**NNT, proton-translocating NAD(P)(+) transhydrogenase in Macaca fascicularis**

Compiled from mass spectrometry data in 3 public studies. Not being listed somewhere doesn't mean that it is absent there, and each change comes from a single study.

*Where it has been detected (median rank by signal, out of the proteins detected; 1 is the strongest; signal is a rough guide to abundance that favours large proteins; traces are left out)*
- cerebral cortex; rank 220 of 5300 (1 study)
- spinal cord; rank 400 of 5200 (1 study)
- sperm; rank 320 of 1500 (1 study)

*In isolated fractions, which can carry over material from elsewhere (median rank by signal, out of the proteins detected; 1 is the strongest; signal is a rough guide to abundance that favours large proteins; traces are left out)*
- cerebral cortex, synaptosomes; rank 260 of 7900 (1 study)